CELE_T05E12.6 (CUB_2 domain-containing protein) in Caenorhabditis elegans

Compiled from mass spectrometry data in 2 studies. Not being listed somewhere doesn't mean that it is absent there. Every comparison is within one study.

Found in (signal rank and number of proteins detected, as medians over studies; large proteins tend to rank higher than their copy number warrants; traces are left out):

- intestine; #1400 of 2100 (1 study)

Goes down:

- whole L1 larvae of Caenorhabditis elegans (wild type N2) | UV-B (60 mJ/cm2, 6 h) vs mock treatment | 3.8× (n=5)
- whole L1 larvae of Caenorhabditis elegans lin-52(n771) mutants | UV-B (60 mJ/cm2, 6 h) vs mock treatment | 9.2× (n=5)

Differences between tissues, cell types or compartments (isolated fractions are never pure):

- Caenorhabditis elegans | gonad vs intestine, single-worm tissue | quantified only in intestine, 1 worm (n=6)
- Caenorhabditis elegans | gonad vs intestine, tissue pooled from five worms | quantified only in intestine, 5 worms (n=4)
- Caenorhabditis elegans | gonad vs intestine | quantified only in intestine (n=3)